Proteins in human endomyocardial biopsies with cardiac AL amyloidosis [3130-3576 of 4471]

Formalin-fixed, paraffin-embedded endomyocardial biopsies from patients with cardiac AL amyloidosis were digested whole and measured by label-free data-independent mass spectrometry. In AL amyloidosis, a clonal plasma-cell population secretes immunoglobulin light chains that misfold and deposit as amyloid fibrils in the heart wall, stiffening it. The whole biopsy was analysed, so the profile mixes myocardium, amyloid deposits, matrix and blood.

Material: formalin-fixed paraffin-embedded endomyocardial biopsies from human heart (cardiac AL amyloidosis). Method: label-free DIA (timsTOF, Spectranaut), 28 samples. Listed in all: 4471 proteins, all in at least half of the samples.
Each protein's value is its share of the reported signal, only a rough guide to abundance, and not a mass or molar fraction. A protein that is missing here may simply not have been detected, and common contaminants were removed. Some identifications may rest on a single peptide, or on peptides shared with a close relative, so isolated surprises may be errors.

rank	symbol	protein name	amount (ppm)	detected in
3130	STAM	Signal transducing adapter molecule 1	24	24/28
3131	KLC4	Kinesin light chain 4	24	24/28
3132	GSK3A	Glycogen synthase kinase-3 alpha	24	25/28
3133	CLPTM1	Putative lipid scramblase CLPTM1	24	20/28
3134	ARHGEF12	Rho guanine nucleotide exchange factor 12	24	25/28
3135	SMIM5	Small integral membrane protein 5	24	23/28
3136	RAB35	Ras-related protein Rab-35	24	27/28
3137	NT5C3A	Cytosolic 5'-nucleotidase 3A	24	24/28
3138	SLTM	SAFB-like transcription modulator	24	27/28
3139	ZER1	Protein zer-1 homolog	24	24/28
3140	UBR3	E3 ubiquitin-protein ligase UBR3	24	28/28
3141	SRRM1	Serine/arginine repetitive matrix protein 1	24	24/28
3142	CCDC93	Coiled-coil domain-containing protein 93	24	23/28
3143	HYCC1	Hyccin	24	28/28
3144	HECTD1	E3 ubiquitin-protein ligase HECTD1	24	26/28
3145	OGA	Protein O-GlcNAcase	24	25/28
3146	ATL2	Atlastin-2	24	27/28
3147	MRPL18	Large ribosomal subunit protein uL18m	24	19/28
3148	CD5L	CD5 antigen-like	23	21/28
3149	SSH3	Protein phosphatase Slingshot homolog 3	23	23/28
3150	QNG1	Queuosine 5'-phosphate N-glycosylase/hydrolase	23	20/28
3151	PRPF6	Pre-mRNA-processing factor 6	23	20/28
3152	ALDH1A3	Retinaldehyde dehydrogenase 3	23	15/28
3153	PKP4	Plakophilin-4	23	27/28
3154	DDX39A	ATP-dependent RNA helicase DDX39A	23	20/28
3155	PUS1	Pseudouridylate synthase 1 homolog	23	27/28
3156	TRIM72	Tripartite motif-containing protein 72	23	20/28
3157	PPID	Peptidyl-prolyl cis-trans isomerase D	23	23/28
3158	ERC1	ELKS/Rab6-interacting/CAST family member 1	23	24/28
3159	STXBP1	Syntaxin-binding protein 1	23	27/28
3160	FRYL	Protein furry homolog-like	23	28/28
3161	MRPL28	Large ribosomal subunit protein bL28m	23	26/28
3162	EIF5B	Eukaryotic translation initiation factor 5B	23	27/28
3163	CD46	Membrane cofactor protein	23	15/28
3164	LRRC17	Leucine-rich repeat-containing protein 17	23	23/28
3165	ABCC1	Multidrug resistance-associated protein 1	23	24/28
3166	MRPS21	Small ribosomal subunit protein bS21m	23	26/28
3167	MTMR6	Phosphatidylinositol-3,5-bisphosphate 3-phosphatase MTMR6	23	24/28
3168	TJP2	Tight junction protein 2	23	28/28
3169	RABGGTA	Geranylgeranyl transferase type-2 subunit alpha	23	26/28
3170	ICAM1	Intercellular adhesion molecule 1	23	25/28
3171	S100A16	Protein S100-A16	23	28/28
3172	ADO	2-aminoethanethiol dioxygenase	23	25/28
3173	PPM1F	Protein phosphatase 1F	23	23/28
3174	STAU2	Double-stranded RNA-binding protein Staufen homolog 2	23	24/28
3175	RPA2	Replication protein A 32 kDa subunit	23	21/28
3176	COL5A2	Collagen alpha-2(V) chain	23	20/28
3177	SEC62	Translocation protein SEC62	23	27/28
3178	UFSP2	Ufm1-specific protease 2	23	26/28
3179	PKN2	Serine/threonine-protein kinase N2	23	25/28
3180	NCKIPSD	NCK-interacting protein with SH3 domain	23	24/28
3181	UBE2G1	Ubiquitin-conjugating enzyme E2 G1	23	25/28
3182	SRSF5	Serine/arginine-rich splicing factor 5	23	21/28
3183	PAMR1	Inactive serine protease PAMR1	23	24/28
3184	DERA	Deoxyribose-phosphate aldolase	23	23/28
3185	MIA2	Melanoma inhibitory activity protein 2	23	22/28
3186	NUDT9	ADP-ribose pyrophosphatase, mitochondrial	23	20/28
3187	ADAM10	Disintegrin and metalloproteinase domain-containing protein 10	23	24/28
3188	DPP3	Dipeptidyl peptidase 3	23	27/28
3189	MACROH2A2	Core histone macro-H2A.2	23	22/28
3190	SLC35E1	Solute carrier family 35 member E1	23	21/28
3191	GFPT1	Glutamine--fructose-6-phosphate aminotransferase [isomerizing] 1	23	27/28
3192	CDC42BPB	Serine/threonine-protein kinase MRCK beta	23	27/28
3193	XPOT	Exportin-T	23	24/28
3194	FN3KRP	Ketosamine-3-kinase	23	26/28
3195	GDE1	Glycerophosphodiester phosphodiesterase 1	23	22/28
3196	TSTD1	Thiosulfate:glutathione sulfurtransferase	23	26/28
3197	SP100	Nuclear autoantigen Sp-100	23	24/28
3198	SMARCA4	SWI/SNF-related matrix-associated actin-dependent regulator of chromatin subfamily A member 4	23	20/28
3199	AFG1L	AFG1-like ATPase	23	24/28
3200	OSTC	Oligosaccharyltransferase complex subunit OSTC	23	27/28
3201	ATP11A	Phospholipid-transporting ATPase IH	23	26/28
3202	TBC1D24	TBC1 domain family member 24	23	22/28
3203	SNAPIN	SNARE-associated protein Snapin	23	27/28
3204	RCC1	Regulator of chromosome condensation	23	22/28
3205	AGT	Angiotensinogen	23	28/28
3206	PXN	Paxillin	23	28/28
3207	YTHDF3	YTH domain-containing family protein 3	23	27/28
3208	SULT1A1	Sulfotransferase 1A1	23	27/28
3209	HERC4	Probable E3 ubiquitin-protein ligase HERC4	23	24/28
3210	SYNE2	Nesprin-2	23	28/28
3211	TATDN3	Deoxyribonuclease TATDN3	23	23/28
3212	PHKA1	Phosphorylase b kinase regulatory subunit alpha, skeletal muscle isoform	23	27/28
3213	MAPK9	Mitogen-activated protein kinase 9	23	25/28
3214	CUL2	Cullin-2	23	27/28
3215	CAPRIN1	Caprin-1	23	24/28
3216	THUMPD1	THUMP domain-containing protein 1	23	24/28
3217	LRRC57	Leucine-rich repeat-containing protein 57	23	24/28
3218	PTPRS	Receptor-type tyrosine-protein phosphatase S	22	21/28
3219	H3C15	Histone H3.2	22	22/28
3220	ATP6V1D	V-type proton ATPase subunit D	22	22/28
3221	DENND10	DENN domain-containing protein 10	22	22/28
3222	CDV3	Protein CDV3 homolog	22	20/28
3223	LTBP3	Latent-transforming growth factor beta-binding protein 3	22	20/28
3224	PPP1CC	Serine/threonine-protein phosphatase PP1-gamma catalytic subunit	22	18/28
3225	VPS37C	Vacuolar protein sorting-associated protein 37C	22	17/28
3226	DNAJC9	DnaJ homolog subfamily C member 9	22	14/28
3227	WASHC1/WASH3P/WASH2P	WASH complex subunit 1	22	21/28
3228	TBCE	Tubulin-specific chaperone E	22	25/28
3229	LIMS3/LIMS4	LIM and senescent cell antigen-like-containing domain protein 3	22	15/28
3230	SLC39A14	Metal cation symporter ZIP14	22	23/28
3231	VPS13A	Intermembrane lipid transfer protein VPS13A	22	27/28
3232	SUGP2	SURP and G-patch domain-containing protein 2	22	24/28
3233	TFPI	Tissue factor pathway inhibitor	22	22/28
3234	PTDSS1	Phosphatidylserine synthase 1	22	20/28
3235	MMS19	MMS19 nucleotide excision repair protein homolog	22	24/28
3236	SCRIB	Protein scribble homolog	22	25/28
3237	SUSD2	Sushi domain-containing protein 2	22	23/28
3238	INPP1	Inositol polyphosphate 1-phosphatase	22	23/28
3239	MRPS10	Small ribosomal subunit protein uS10m	22	23/28
3240	MRPL24	Large ribosomal subunit protein uL24m	22	27/28
3241	DPP9	Dipeptidyl peptidase 9	22	25/28
3242	PPA1	Inorganic pyrophosphatase	22	27/28
3243	EGFL7	Epidermal growth factor-like protein 7	22	27/28
3244	EXOC3	Exocyst complex component 3	22	26/28
3245	PCM1	Pericentriolar material 1 protein	22	21/28
3246	ITGA1	Integrin alpha-1	22	25/28
3247	NFIA	Nuclear factor 1 A-type	22	22/28
3248	SMARCC1	SWI/SNF complex subunit SMARCC1	22	22/28
3249	TMEM263	Transmembrane protein 263	22	26/28
3250	ANTXR2	Anthrax toxin receptor 2	22	26/28
3251	COMMD4	COMM domain-containing protein 4	22	26/28
3252	RPA3	Replication protein A 14 kDa subunit	22	24/28
3253	PCSK9	Proprotein convertase subtilisin/kexin type 9	22	22/28
3254	JAGN1	Protein jagunal homolog 1	22	24/28
3255	NDUFAF8	NADH dehydrogenase [ubiquinone] 1 alpha subcomplex assembly factor 8	22	17/28
3256	PPTC7	Protein phosphatase PTC7 homolog	22	22/28
3257	UBAP2L	Ubiquitin-associated protein 2-like	22	27/28
3258	MRPL54	Large ribosomal subunit protein mL54	22	17/28
3259	THYN1	Thymocyte nuclear protein 1	22	23/28
3260	ART3	Ecto-ADP-ribosyltransferase 3	22	20/28
3261	FBLIM1	Filamin-binding LIM protein 1	22	27/28
3262	RAB8B	Ras-related protein Rab-8B	22	17/28
3263	TTC7B	Tetratricopeptide repeat protein 7B	22	23/28
3264	NUDCD2	NudC domain-containing protein 2	22	18/28
3265	SCOC	Short coiled-coil protein	22	20/28
3266	EXOC8	Exocyst complex component 8	22	27/28
3267	SKIC2	Superkiller complex protein 2	22	24/28
3268	ACOX1	Peroxisomal acyl-coenzyme A oxidase 1	22	21/28
3269	LMOD1	Leiomodin-1	22	20/28
3270	RPL39/RPL39P5	Large ribosomal subunit protein eL39	22	18/28
3271	NAXD	ATP-dependent (S)-NAD(P)H-hydrate dehydratase	22	28/28
3272	HUWE1	E3 ubiquitin-protein ligase HUWE1	22	28/28
3273	MRC1	Macrophage mannose receptor 1	22	24/28
3274	NUDT8	Mitochondrial coenzyme A diphosphatase NUDT8	22	23/28
3275	ERBIN	Erbin	22	14/28
3276	CTPS1	CTP synthase 1	22	25/28
3277	TLL2	Tolloid-like protein 2	21	18/28
3278	FXR1	RNA-binding protein FXR1	21	27/28
3279	PLVAP	Plasmalemma vesicle-associated protein	21	16/28
3280	DNAJA1	DnaJ homolog subfamily A member 1	21	26/28
3281	SRP68	Signal recognition particle subunit SRP68	21	25/28
3282	TNPO3	Transportin-3	21	27/28
3283	HSPH1	Heat shock protein 105 kDa	21	26/28
3284	RSL1D1	Ribosomal L1 domain-containing protein 1	21	23/28
3285	ITPR1	Inositol 1,4,5-trisphosphate-gated calcium channel ITPR1	21	21/28
3286	LMAN2L	VIP36-like protein	21	23/28
3287	GNS	N-acetylglucosamine-6-sulfatase	21	21/28
3288	SEC23IP	SEC23-interacting protein	21	24/28
3289	EIF4G3	Eukaryotic translation initiation factor 4 gamma 3	21	25/28
3290	LMOD3	Leiomodin-3	21	26/28
3291	SNRNP40	U5 small nuclear ribonucleoprotein 40 kDa protein	21	17/28
3292	GLS	Glutaminase kidney isoform, mitochondrial	21	27/28
3293	BCR	Breakpoint cluster region protein	21	23/28
3294	ARHGEF1	Rho guanine nucleotide exchange factor 1	21	25/28
3295	NUP62	Nuclear pore glycoprotein p62	21	22/28
3296	MAN2A2	Alpha-mannosidase 2x	21	18/28
3297	SLIT3	Slit homolog 3 protein	21	17/28
3298	TNKS1BP1	182 kDa tankyrase-1-binding protein	21	27/28
3299	ARL8A	ADP-ribosylation factor-like protein 8A	21	23/28
3300	RAB2B	Ras-related protein Rab-2B	21	21/28
3301	BABAM2	BRISC and BRCA1-A complex member 2	21	24/28
3302	PTER	N-acetyltaurine hydrolase	21	21/28
3303	GOLIM4	Golgi integral membrane protein 4	21	28/28
3304	COMMD3	COMM domain-containing protein 3	21	24/28
3305	ARIH1	E3 ubiquitin-protein ligase ARIH1	21	22/28
3306	NBAS	NBAS subunit of NRZ tethering complex	21	26/28
3307	ZC3H15	Zinc finger CCCH domain-containing protein 15	21	21/28
3308	SMYD2	N-lysine methyltransferase SMYD2	21	26/28
3309	ANKFY1	Rabankyrin-5	21	24/28
3310	NCALD	Neurocalcin-delta	21	17/28
3311	POFUT2	GDP-fucose protein O-fucosyltransferase 2	21	20/28
3312	USP12/USP46	Ubiquitin carboxyl-terminal hydrolase 12	21	22/28
3313	VTI1B	Vesicle transport through interaction with t-SNAREs homolog 1B	21	25/28
3314	ABCF1	ATP-binding cassette sub-family F member 1	21	27/28
3315	FKBP5	Peptidyl-prolyl cis-trans isomerase FKBP5	21	26/28
3316	FAM3C	Protein FAM3C	21	21/28
3317	MRPL48	Large ribosomal subunit protein mL48	21	25/28
3318	ARFGEF2	Brefeldin A-inhibited guanine nucleotide-exchange protein 2	21	25/28
3319	NUDT6	Nucleoside diphosphate-linked moiety X motif 6	21	19/28
3320	CSTF3	Cleavage stimulation factor subunit 3	21	25/28
3321	B3GLCT	Beta-1,3-glucosyltransferase	21	24/28
3322	PNN	Pinin	21	23/28
3323	SEMA3B	Semaphorin-3B	21	20/28
3324	NUDT16L1	Tudor-interacting repair regulator protein	21	22/28
3325	TAOK1	Serine/threonine-protein kinase TAO1	21	23/28
3326	DNLZ	DNL-type zinc finger protein	21	18/28
3327	BABAM1	BRISC and BRCA1-A complex member 1	21	24/28
3328	AAK1	AP2-associated protein kinase 1	21	28/28
3329	GTF2A1	Transcription initiation factor IIA subunit 1	21	19/28
3330	GTPBP1	GTP-binding protein 1	21	24/28
3331	GMDS	GDP-mannose 4,6 dehydratase	21	20/28
3332	APOC2	Apolipoprotein C-II	21	16/28
3333	POLR2C	DNA-directed RNA polymerase II subunit RPB3	20	19/28
3334	CBFB	Core-binding factor subunit beta	20	17/28
3335	CLIP1	CAP-Gly domain-containing linker protein 1	20	27/28
3336	LRRC20	Leucine-rich repeat-containing protein 20	20	25/28
3337	PLEKHF1	Pleckstrin homology domain-containing family F member 1	20	22/28
3338	PMM2	Phosphomannomutase 2	20	23/28
3339	BTF3L4	Transcription factor BTF3 homolog 4	20	22/28
3340	MX1	Interferon-induced GTP-binding protein Mx1	20	24/28
3341	MAGED2	Melanoma-associated antigen D2	20	27/28
3342	POF1B	Protein POF1B	20	22/28
3343	RAB32	Ras-related protein Rab-32	20	18/28
3344	MRPL3	Large ribosomal subunit protein uL3m	20	25/28
3345	VPS35L	VPS35 endosomal protein-sorting factor-like	20	27/28
3346	SPECC1	Cytospin-B	20	21/28
3347	TRIM25	E3 ubiquitin/ISG15 ligase TRIM25	20	24/28
3348	VPS33A	Vacuolar protein sorting-associated protein 33A	20	23/28
3349	ATG4B	Cysteine protease ATG4B	20	24/28
3350	TAMM41	Phosphatidate cytidylyltransferase, mitochondrial	20	23/28
3351	PLIN1	Perilipin-1	20	15/28
3352	TMED5	Transmembrane emp24 domain-containing protein 5	20	18/28
3353	TARS3	Threonine--tRNA ligase 2, cytoplasmic	20	28/28
3354	MRPL13	Large ribosomal subunit protein uL13m	20	24/28
3355	IPO9	Importin-9	20	27/28
3356	ITPR2	Inositol 1,4,5-trisphosphate-gated calcium channel ITPR2	20	19/28
3357	MOB2	MOB kinase activator 2	20	16/28
3358	TBCC	Tubulin-specific chaperone C	20	15/28
3359	BCL2L1	Bcl-2-like protein 1	20	21/28
3360	CNIH4	Protein cornichon homolog 4	20	19/28
3361	BCAS2	Pre-mRNA-splicing factor SPF27	20	17/28
3362	PXDNL	Probable oxidoreductase PXDNL	20	22/28
3363	ABRACL	Costars family protein ABRACL	20	20/28
3364	PI4K2A	Phosphatidylinositol 4-kinase type 2-alpha	20	23/28
3365	KRT18	Keratin, type I cytoskeletal 18	20	20/28
3366	USP39	Ubiquitin carboxyl-terminal hydrolase 39	20	24/28
3367	VPS51	Vacuolar protein sorting-associated protein 51 homolog	20	26/28
3368	PCDH1	Protocadherin-1	20	22/28
3369	DNPH1	5-hydroxymethyl-dUMP N-hydrolase	20	18/28
3370	EIF2A	Eukaryotic translation initiation factor 2A	20	24/28
3371	GMPPA	Mannose-1-phosphate guanylyltransferase regulatory subunit alpha	20	25/28
3372	CRELD1	Protein disulfide isomerase CRELD1	20	24/28
3373	TCERG1	Transcription elongation regulator 1	20	23/28
3374	PRKCA	Protein kinase C alpha type	20	22/28
3375	FBLN7	Fibulin-7	20	17/28
3376	RHOB	Rho-related GTP-binding protein RhoB	20	17/28
3377	JCHAIN	Immunoglobulin J chain	20	21/28
3378	LRRC8A	Volume-regulated anion channel subunit LRRC8A	20	20/28
3379	MNDA	Myeloid cell nuclear differentiation antigen	20	22/28
3380	GUCY1A1	Guanylate cyclase soluble subunit alpha-1	20	26/28
3381	ARGLU1	Arginine and glutamate-rich protein 1	20	22/28
3382	BLOC1S2	Biogenesis of lysosome-related organelles complex 1 subunit 2	20	22/28
3383	AP3M1	AP-3 complex subunit mu-1	20	27/28
3384	LSM1	U6 snRNA-associated Sm-like protein LSm1	20	21/28
3385	GSTT2B	Glutathione S-transferase theta-2B	20	16/28
3386	ARHGEF2	Rho guanine nucleotide exchange factor 2	20	27/28
3387	STRN4	Striatin-4	20	19/28
3388	KBTBD11	Kelch repeat and BTB domain-containing protein 11	20	18/28
3389	PRCP	Lysosomal Pro-X carboxypeptidase	20	24/28
3390	GET4	Golgi to ER traffic protein 4 homolog	19	27/28
3391	NCK2	Cytoplasmic protein NCK2	19	21/28
3392	NUP54	Nucleoporin p54	19	23/28
3393	PELO	Protein pelota homolog	19	26/28
3394	COMMD10	COMM domain-containing protein 10	19	26/28
3395	EDF1	Endothelial differentiation-related factor 1	19	27/28
3396	PLBD2	Putative phospholipase B-like 2	19	22/28
3397	SMARCC2	SWI/SNF complex subunit SMARCC2	19	23/28
3398	MTHFR	Methylenetetrahydrofolate reductase (NADPH)	19	25/28
3399	FAM177A1	Protein FAM177A1	19	23/28
3400	TRIP6	Thyroid receptor-interacting protein 6	19	22/28
3401	NEDD4	E3 ubiquitin-protein ligase NEDD4	19	20/28
3402	YKT6	Synaptobrevin homolog YKT6	19	26/28
3403	RNF213	E3 ubiquitin-protein ligase RNF213	19	23/28
3404	RETSAT	All-trans-retinol 13,14-reductase	19	23/28
3405	TBC1D1	TBC1 domain family member 1	19	22/28
3406	PRPF8	Pre-mRNA-processing-splicing factor 8	19	27/28
3407	NHERF1	Na(+)/H(+) exchange regulatory cofactor NHE-RF1	19	24/28
3408	MKRN2	E3 ubiquitin-protein ligase makorin-2	19	25/28
3409	AGPS	Alkyldihydroxyacetonephosphate synthase, peroxisomal	19	26/28
3410	AARS2	Alanine--tRNA ligase, mitochondrial	19	26/28
3411	CAB39L	Calcium-binding protein 39-like	19	23/28
3412	EFNB1	Ephrin-B1	19	18/28
3413	PYROXD2	Pyridine nucleotide-disulfide oxidoreductase domain-containing protein 2	19	19/28
3414	GFER	FAD-linked sulfhydryl oxidase ALR	19	27/28
3415	DIAPH2	Protein diaphanous homolog 2	19	18/28
3416	DYNLT1	Dynein light chain Tctex-type 1	19	26/28
3417	PDGFD	Platelet-derived growth factor D	19	18/28
3418	NUP155	Nuclear pore complex protein Nup155	19	24/28
3419	NDE1	Nuclear distribution protein nudE homolog 1	19	25/28
3420	MRPL20	Large ribosomal subunit protein bL20m	19	26/28
3421	UNC45A	Protein unc-45 homolog A	19	26/28
3422	PLBD1	Phospholipase B-like 1	19	17/28
3423	PBDC1	Protein PBDC1	19	17/28
3424	CCL18	C-C motif chemokine 18	19	21/28
3425	AIDA	Axin interactor, dorsalization-associated protein	19	22/28
3426	CHTOP	Chromatin target of PRMT1 protein	19	28/28
3427	EML4	Echinoderm microtubule-associated protein-like 4	19	23/28
3428	LRSAM1	E3 ubiquitin-protein ligase LRSAM1	19	25/28
3429	MAMDC2	MAM domain-containing protein 2	19	22/28
3430	CNOT1	CCR4-NOT transcription complex subunit 1	19	27/28
3431	EXOC7	Exocyst complex component 7	19	26/28
3432	OGT	UDP-N-acetylglucosamine--peptide N-acetylglucosaminyltransferase 110 kDa subunit	19	27/28
3433	ARPC5	Actin-related protein 2/3 complex subunit 5	19	23/28
3434	TMEM47	Transmembrane protein 47	19	23/28
3435	ARSB	Arylsulfatase B	19	25/28
3436	PPP1R3G	Protein phosphatase 1 regulatory subunit 3G	19	22/28
3437	IRF2BPL	Probable E3 ubiquitin-protein ligase IRF2BPL	19	18/28
3438	TKFC	Triokinase/FMN cyclase	19	28/28
3439	FMNL2	Formin-like protein 2	19	24/28
3440	KIAA0319L	Dyslexia-associated protein KIAA0319-like protein	19	16/28
3441	VKORC1L1	Vitamin K epoxide reductase complex subunit 1-like protein 1	19	25/28
3442	MFSD1	Lysosomal dipeptide transporter MFSD1	19	22/28
3443	DHRS1	Dehydrogenase/reductase SDR family member 1	19	21/28
3444	SNX27	Sorting nexin-27	19	20/28
3445	GOLGA4	Golgin subfamily A member 4	19	25/28
3446	SMYD5	Protein-lysine N-trimethyltransferase SMYD5	19	23/28
3447	UBA5	Ubiquitin-like modifier-activating enzyme 5	19	24/28
3448	ANGPTL3	Angiopoietin-related protein 3	19	17/28
3449	VPS13C	Intermembrane lipid transfer protein VPS13C	19	28/28
3450	GCA	Grancalcin	19	23/28
3451	RRAGA	Ras-related GTP-binding protein A	19	23/28
3452	MRPL47	Large ribosomal subunit protein uL29m	19	25/28
3453	APIP	Methylthioribulose-1-phosphate dehydratase	18	16/28
3454	MMAA	Methylmalonic aciduria type A protein, mitochondrial	18	25/28
3455	TIMM17B	Mitochondrial import inner membrane translocase subunit Tim17-B	18	18/28
3456	SRRT	Serrate RNA effector molecule homolog	18	23/28
3457	CTNNBL1	Beta-catenin-like protein 1	18	22/28
3458	SETD3	Actin-histidine N-methyltransferase	18	24/28
3459	CACYBP	Calcyclin-binding protein	18	24/28
3460	TPRG1L	Tumor protein p63-regulated gene 1-like protein	18	20/28
3461	MRPL17	Large ribosomal subunit protein bL17m	18	23/28
3462	ALKBH7	Alpha-ketoglutarate-dependent dioxygenase alkB homolog 7, mitochondrial	18	20/28
3463	FAM210B	Protein FAM210B, mitochondrial	18	25/28
3464	PPM1L	Protein phosphatase 1L	18	20/28
3465	HM13	Signal peptide peptidase	18	18/28
3466	ATXN2L	Ataxin-2-like protein	18	22/28
3467	PRKCD	Protein kinase C delta type	18	14/28
3468	COX19	Cytochrome c oxidase assembly protein COX19	18	19/28
3469	NT5DC1	5'-nucleotidase domain-containing protein 1	18	18/28
3470	SNRPF	Small nuclear ribonucleoprotein F	18	27/28
3471	PPP1R14B	Protein phosphatase 1 regulatory subunit 14B	18	26/28
3472	ATP8A1	Phospholipid-transporting ATPase IA	18	19/28
3473	LPCAT2	Lysophosphatidylcholine acyltransferase 2	18	20/28
3474	RPTOR	Regulatory-associated protein of mTOR	18	23/28
3475	STAT5A	Signal transducer and activator of transcription 5A	18	24/28
3476	SCAF8	SR-related and CTD-associated factor 8	18	20/28
3477	ADH1C	Alcohol dehydrogenase 1C	18	23/28
3478	SMAD4	Mothers against decapentaplegic homolog 4	18	15/28
3479	SRP54	Signal recognition particle subunit SRP54	18	19/28
3480	MRPL16	Large ribosomal subunit protein uL16m	18	22/28
3481	NDRG3	Protein NDRG3	18	24/28
3482	ADIRF	Adipogenesis regulatory factor	18	24/28
3483	STRN3	Striatin-3	18	27/28
3484	IER3IP1	Immediate early response 3-interacting protein 1	18	15/28
3485	TOR1B	Torsin-1B	18	22/28
3486	PIN4	Peptidyl-prolyl cis-trans isomerase NIMA-interacting 4	18	20/28
3487	UBTF	Nucleolar transcription factor 1	18	23/28
3488	HSD17B11	Estradiol 17-beta-dehydrogenase 11	18	26/28
3489	MTA2	Metastasis-associated protein MTA2	18	17/28
3490	WDR91	WD repeat-containing protein 91	18	18/28
3491	ST3GAL1	CMP-N-acetylneuraminate-beta-galactosamide-alpha-2,3-sialyltransferase 1	18	21/28
3492	MRPS35	Small ribosomal subunit protein mS35	18	25/28
3493	CSNK2A2	Casein kinase II subunit alpha'	18	24/28
3494	RAD50	DNA repair protein RAD50	18	21/28
3495	MOCS2	Molybdopterin synthase catalytic subunit	18	26/28
3496	DAPK3	Death-associated protein kinase 3	18	19/28
3497	TRIP12	E3 ubiquitin-protein ligase TRIP12	18	24/28
3498	CDC42EP1	Cdc42 effector protein 1	18	19/28
3499	MZT2B	Mitotic-spindle organizing protein 2B	18	24/28
3500	ATE1	Arginyl-tRNA--protein transferase 1	18	22/28
3501	ADAR	Double-stranded RNA-specific adenosine deaminase	18	22/28
3502	SPCS1	Signal peptidase complex subunit 1	18	18/28
3503	HEATR3	HEAT repeat-containing protein 3	18	20/28
3504	TBC1D15	TBC1 domain family member 15	18	25/28
3505	MTPAP	Poly(A) RNA polymerase, mitochondrial	18	22/28
3506	LDAH	Lipid droplet-associated hydrolase	18	20/28
3507	ERICH1	Glutamate-rich protein 1	18	18/28
3508	CHORDC1	Cysteine and histidine-rich domain-containing protein 1	18	23/28
3509	ANKH	Mineralization regulator ANKH	18	24/28
3510	ERO1B	ERO1-like protein beta	18	22/28
3511	RNF170	E3 ubiquitin-protein ligase RNF170	18	26/28
3512	COA1	Cytochrome c oxidase assembly factor 1 homolog	18	24/28
3513	FAM98C	Protein FAM98C	18	18/28
3514	TUBGCP3	Gamma-tubulin complex component 3	18	24/28
3515	OAS3	2'-5'-oligoadenylate synthase 3	18	16/28
3516	PPP3R1	Calcineurin subunit B type 1	18	22/28
3517	LRRC1	Leucine-rich repeat-containing protein 1	18	17/28
3518	SF3B6	Splicing factor 3B subunit 6	18	23/28
3519	SSRP1	FACT complex subunit SSRP1	18	17/28
3520	CLINT1	Clathrin interactor 1	18	26/28
3521	CAMP	Cathelicidin antimicrobial peptide	18	19/28
3522	CLCN6	H(+)/Cl(-) exchange transporter 6	17	20/28
3523	PYCARD	Apoptosis-associated speck-like protein containing a CARD	17	22/28
3524	GUF1	Translation factor GUF1, mitochondrial	17	23/28
3525	STXBP3	Syntaxin-binding protein 3	17	28/28
3526	NT5C2	Cytosolic purine 5'-nucleotidase	17	26/28
3527	SRA1	Steroid receptor RNA activator 1	17	21/28
3528	PKP1	Plakophilin-1	17	21/28
3529	DST	Dystonin	17	28/28
3530	ARL15	ADP-ribosylation factor-like protein 15	17	23/28
3531	UEVLD	Ubiquitin-conjugating enzyme E2 variant 3	17	21/28
3532	DIP2C	Disco-interacting protein 2 homolog C	17	23/28
3533	KIF1B	Kinesin-like protein KIF1B	17	18/28
3534	ALG3	Dol-P-Man:Man(5)GlcNAc(2)-PP-Dol alpha-1,3-mannosyltransferase	17	23/28
3535	EHBP1L1	EH domain-binding protein 1-like protein 1	17	26/28
3536	PACS1	Phosphofurin acidic cluster sorting protein 1	17	27/28
3537	GMFG	Glia maturation factor gamma	17	18/28
3538	NGLY1	Peptide-N(4)-(N-acetyl-beta-glucosaminyl)asparagine amidase	17	19/28
3539	RMDN2	Regulator of microtubule dynamics protein 2	17	21/28
3540	LSM14B	Protein LSM14 homolog B	17	16/28
3541	HECTD3	E3 ubiquitin-protein ligase HECTD3	17	23/28
3542	ARHGEF17	Rho guanine nucleotide exchange factor 17	17	26/28
3543	IMPACT	Protein IMPACT	17	19/28
3544	CLPP	ATP-dependent Clp protease proteolytic subunit, mitochondrial	17	16/28
3545	FBN2	Fibrillin-2	17	15/28
3546	USP24	Ubiquitin carboxyl-terminal hydrolase 24	17	28/28
3547	VPS37B	Vacuolar protein sorting-associated protein 37B	17	21/28
3548	GRWD1	Glutamate-rich WD repeat-containing protein 1	17	18/28
3549	TRAPPC12	Trafficking protein particle complex subunit 12	17	20/28
3550	FAM114A2	Protein FAM114A2	17	25/28
3551	EPB41L3	Band 4.1-like protein 3	17	25/28
3552	BNIP1	Vesicle transport protein SEC20	17	20/28
3553	MBLAC2	Acyl-coenzyme A thioesterase MBLAC2	17	21/28
3554	CD2AP	CD2-associated protein	17	25/28
3555	TPCN1	Two pore channel protein 1	17	28/28
3556	CDK4	Cyclin-dependent kinase 4	17	17/28
3557	FNTB	Protein farnesyltransferase subunit beta	17	20/28
3558	MTRES1	Mitochondrial transcription rescue factor 1	17	19/28
3559	ZMPSTE24	CAAX prenyl protease 1 homolog	17	25/28
3560	KIF13B	Kinesin-like protein KIF13B	17	18/28
3561	AS3MT	Arsenite methyltransferase	17	22/28
3562	DNAJC10	DnaJ homolog subfamily C member 10	17	20/28
3563	ATL3	Atlastin-3	17	26/28
3564	G3BP2	Ras GTPase-activating protein-binding protein 2	17	27/28
3565	TTC1	Tetratricopeptide repeat protein 1	17	22/28
3566	MARS2	Methionine--tRNA ligase, mitochondrial	17	23/28
3567	AKT1	RAC-alpha serine/threonine-protein kinase	17	25/28
3568	BUD31	Protein BUD31 homolog	17	22/28
3569	PREPL	Prolyl endopeptidase-like	17	24/28
3570	PPP1R3A	Protein phosphatase 1 regulatory subunit 3A	17	27/28
3571	GATD1	Glutamine amidotransferase-like class 1 domain-containing protein 1	17	24/28
3572	FASN	Fatty acid synthase	17	27/28
3573	ACAD10	Acyl-CoA dehydrogenase family member 10	17	24/28
3574	AIMP2	Aminoacyl tRNA synthase complex-interacting multifunctional protein 2	17	25/28
3575	PRTN3	Myeloblastin	17	19/28
3576	WNT9A	Protein Wnt-9a	17	22/28